# C4B63_7g251 – EF-hand domain-containing protein, Trypanosoma cruzi [A0A2V2VUV1]

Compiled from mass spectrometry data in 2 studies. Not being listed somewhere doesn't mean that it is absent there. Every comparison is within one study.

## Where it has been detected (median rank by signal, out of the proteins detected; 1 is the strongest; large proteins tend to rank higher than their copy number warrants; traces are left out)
* cultured cells (Trypanosoma cruzi with Rattus norvegicus); no. 1200 of 3100 (1 study)
* trypomastigotes; no. 1200 of 2300 (1 study)
* cultured cells; no. 1700 of 3200 (1 study)

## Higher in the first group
* metacyclic trypomastigotes vs epimastigotes [Trypanosoma cruzi Sylvio X10 metacyclic trypomastigotes purified from culture vs Trypanosoma cruzi Sylvio X10 epimastigotes from axenic culture]: 3.6× (n=4)
* cell-derived trypomastigotes vs epimastigotes [Trypanosoma cruzi Sylvio X10 cell culture-derived trypomastigotes from infected H9-C2 cardiomyocyte cultures vs Trypanosoma cruzi Sylvio X10 epimastigotes from axenic culture]: 2.8× (n=4)